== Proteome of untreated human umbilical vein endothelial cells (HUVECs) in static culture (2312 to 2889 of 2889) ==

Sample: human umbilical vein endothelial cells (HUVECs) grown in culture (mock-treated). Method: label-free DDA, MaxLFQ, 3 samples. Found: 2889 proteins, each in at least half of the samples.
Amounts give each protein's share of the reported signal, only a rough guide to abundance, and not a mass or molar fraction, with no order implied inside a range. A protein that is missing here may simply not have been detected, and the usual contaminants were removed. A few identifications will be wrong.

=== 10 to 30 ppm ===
• AASS
• ABI1
• ACSF2
• ACSS3
• ACTR1B
• ADD1
• ADNP
• ADSL
• AFDN
• AKAP8
• ANAPC7
• ANO10
• APOL2
• APOO
• APOOL
• APP
• AQR
• ARFGAP2
• ARHGEF1
• ARIH2
• ARL2
• ARL6IP4
• ARMC10
• ARMC6
• ATF1/CREB1
• ATG4B
• ATG5
• ATP1B1
• ATP5ME
• ATP6AP2
• ATP6V1F
• BABAM1
• BAIAP2
• BAIAP2L1
• BCAP29
• BCL2L1
• BICD2
• BROX
• C1D
• CAMSAP2
• CCDC22
• CCDC93
• CCS
• CDCP1
• CEBPB
• CENPV
• CFAP20
• CHMP2B
• CHMP6
• CHRAC1
• CIP2A
• CISD1
• CLPX
• CNOT3
• CNOT9
• CNPY3
• COA6
• COA7
• COMMD9
• COPS7A
• COPS7B
• COQ9
• CPT1A
• CPT2
• CRYAB
• CSNK1A1/CSNK1A1L
• CSRP2
• CSTF1
• CWC15
• DAD1
• DAGLB
• DBT
• DCAF7
• DCXR
• DDAH2
• DDX20
• DDX49
• DHRS7
• DHX29
• DNAJC3
• DOCK10
• DRG2
• EARS2
• ECE1
• EIF2B5
• EIF4E2
• ENY2
• EPN1
• EPS8L2
• ERAP2
• ERGIC1
• ERGIC3
• ERI1
• EXOC7
• FHIP2A
• FIS1
• FKBP15
• FMNL2
• FN1
• FRG1
• FTO
• FYCO1
• GALNT7
• GCA
• GCLC
• GGH
• GLG1
• GNAQ
• GNAS
• GNG5
• GNL2
• GNPDA2
• GPD1L
• GPKOW
• GRN
• GSTM2
• GTF3C3
• GTPBP1
• H6PD
• HACL1
• HDDC2
• HDGFL3
• HDHD5
• HECTD1
• HELZ
• HIBCH
• HOOK3
• HTATIP2
• HTATSF1
• HTRA2
• IFIT1
• IFIT3
• IFIT5
• IMPDH1
• IRF2BPL
• ITGA5
• ITGB4
• KCMF1
• KDM1A
• KPNA3
• KRI1
• KYAT1
• LAMTOR2
• LARP7
• LAS1L
• LCMT1
• LEMD3
• LIPA
• LLGL1
• LMCD1
• LMF2
• LPXN
• LRBA
• LRRC58
• LSM1
• LTN1
• LUZP1
• LZTFL1
• MAN1B1
• MAOA
• MAPK3
• MECR
• MIA2
• MIA3
• MICU1
• MOCS2
• MPST
• MRPL14
• MRPL21
• MRPL39
• MRPL4
• MRPL43
• MRPL53
• MRPS2
• MRRF
• MTOR
• MYCBP
• MYO9B
• NAA20
• NADK2
• NBAS
• NCK1
• NDUFA12
• NDUFB3
• NDUFS6
• NEFM
• NEK2/IRAK1
• NEXN
• NGDN
• NHP2
• NIPSNAP2
• NMT2
• NOB1
• NOC4L
• NOL10
• NOM1
• NSA2
• NT5C
• NUBP1
• NUDCD3
• NUP50
• OARD1
• OCIAD2
• OGT
• OPTN
• ORC4
• OSBPL3
• PAIP1
• PALS2
• PARN
• PAWR
• PDHX
• PEX14
• PHF5A
• PHF6
• PI4K2B
• PIK3C2A
• PIK3R4
• PLCG1
• PLEKHG2
• PML
• POGZ
• POLDIP2
• POLDIP3
• POLR1A
• POLR1B
• POLR1C
• POP1
• PPCS
• PPIL3
• PPWD1
• PRCP
• PREPL
• PSMG2
• RAB11FIP5
• RAB8B
• RABGGTB
• RALB
• RAP1A
• RASA1
• RBM12B
• RBM19
• RBM42
• RCL1
• RELA
• RFC3
• RIF1
• RNASEH2A
• RPAP3
• RPF2
• RRAGB/RRAGA
• RRP8
• RSRC2
• RTL8B/RTL8A
• RUFY1
• SAMHD1
• SAMM50
• SCARB1
• SCCPDH
• SDF4
• SEH1L
• SEPTIN8
• SERPINB8
• SHC1
• SHKBP1
• SIL1
• SKIC3
• SLC16A3
• SLC44A2
• SLC4A1AP
• SNAP29
• SNX4
• SPATS2
• SRGAP1
• STK38
• STRN
• STUB1
• SUPV3L1
• SYMPK
• SYNE2
• SZRD1
• TAB1
• TAP1
• TAPBP
• TBC1D10B
• TBC1D13
• TBK1
• TCEAL3/TCEAL6/TCEAL5
• TEX10
• TFB1M
• THEM6
• TIA1
• TIGAR
• TMED4
• TMEM126A
• TOLLIP
• TOM1L2
• TOR1A
• TPMT
• TRIM21
• TRIM56
• TRIOBP
• TRMT1
• TSG101
• TTC27
• TUSC3
• TXNDC9
• TYMS
• UAP1L1
• UBE2O
• UBLCP1
• UCK2
• UNC45A
• URB1
• URI1
• USP13
• USP24
• UTP6
• VIRMA
• VMP1
• VPS28
• WASL
• WDHD1
• WDR11
• WDR18
• WRNIP1
• XRCC4
• XRN1
• YAP1
• YLPM1
• YTHDC1
• ZC3H11A
• ZC3H14
• ZNF638

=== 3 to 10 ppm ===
• AAK1
• ABHD12
• ABR
• ABRAXAS2
• ACAA1
• AGO2/AGO1/AGO3
• AIDA
• AKT1
• AKT2
• ALDH3B1/ALDH3B2
• ALDH4A1
• ALG1
• ANLN
• APLP2
• ARFGAP1
• ARGLU1
• ARHGEF12
• ARHGEF28
• ARMCX2
• ASAP1
• ASCC3
• ASL
• ATAD2
• ATG16L1
• ATP2C1
• ATP5MJ
• BRD4
• C19orf53
• C5orf22
• C8orf33
• C8orf82
• CARS2
• CASP7
• CBS
• CCDC59
• CCNH
• CD99
• CDC16
• CDK2AP1/CDK2AP2
• CDKN2AIP
• CHAF1B
• CHCHD2/CHCHD2P9
• CIAO1
• CKS2
• CLCC1
• CLPTM1L
• CMBL
• CNOT6L
• COG2
• COMMD2
• CPD
• CRAT
• CRNKL1
• CYHR1
• DARS2
• DDR2
• EED
• EHBP1
• EHBP1L1
• EIF1AD
• EIF4G3
• ELMO2
• EPS8
• ERLEC1
• ESF1
• FDFT1
• FLOT1
• FNBP4
• FUCA2
• FXR2
• GABARAP/GABARAPL1
• GATAD2B
• GCFC2
• GGA2
• GINS2
• GLTP
• GOLGA7
• GRIPAP1
• GRK2
• GSK3B
• GTF2E1
• GTF2H1
• GTF2H2C/GTF2H2
• GTPBP10
• HDAC6
• HOMER3
• HSDL1
• IFI35
• IGFBP7
• IMP4
• INTS1
• IPO8
• IQSEC2/IQSEC1
• IST1
• ISY1
• ITCH
• KIF15
• KIF2C
• KIF4A/KIF4B
• L2HGDH
• LARS2
• LGALS8
• LSM14A
• LTV1
• LUC7L
• MAGED1
• MAP2
• MAP3K7
• MAPRE2
• MDC1
• MECP2
• MGAT1
• MGME1
• MON2
• MPC2
• MPP1
• MPV17
• MRPL10
• MRPL38
• MRPS35
• MTERF3
• MTR
• MXRA7
• MYD88
• NBN
• NCAPG2
• NECTIN2
• NEK9
• NELFB
• NFKB1
• NMI
• NOL7
• NSUN5
• OCRL
• OGFOD1
• OGFR
• OSBPL11
• PARP4
• PATL1
• PAXX
• PC
• PCYOX1
• PDS5B
• PEG10
• PIK3C3
• PNPLA2
• POLR2G
• POM121C/POM121
• PPOX
• PPP2R5E
• PPP4R3A
• PPP6R1
• PROCR
• PRPF38A
• PRRC2A
• PTBP3
• PTER
• PTPMT1
• PTPN2
• PTX3
• PUM2
• PVR
• QPRT
• QTRT2
• RAB27A/RAB27B
• RAB34
• RABEP2
• RAF1
• RASA2
• RASAL2
• RBBP6
• RBBP9
• RBM15
• RBM34
• RBMS2
• RCC1L
• RFK
• RHOT2
• RLIG1
• ROMO1
• RPP25
• RPRD1A
• RTF1
• SAAL1
• SCFD2
• SCPEP1
• SDSL
• SEC24B
• SELENOH
• SETD3
• SFSWAP
• SH3GLB2
• SH3KBP1
• SHTN1
• SIN3A
• SMARCB1
• SNX27
• SPTLC2
• SRBD1
• STAM2
• STAT3
• STK39
• STX16
• TAMM41
• TATDN1
• TCEAL4
• TEX264
• TFIP11
• TGOLN2
• THOC3
• THOC6
• TIMMDC1
• TMA16
• TMEM30A
• TMTC3
• TPBG
• TPRKB
• TRAPPC4
• TRIO
• TRMT1L
• TRMT61A
• TSC22D3
• TTI1
• TUBGCP2
• UBE2A
• UBR5
• USP25
• UTP25
• WDR44
• WDR6
• WFS1
• WNK1
• ZFP91
• ZNF330
• ZWILCH

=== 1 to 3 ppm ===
• BLTP3B
• BPNT2
• CCNT1/CCNT2
• CDC123
• DGKA
• MED29
• MFAP1
• POLR3E
• PPFIA1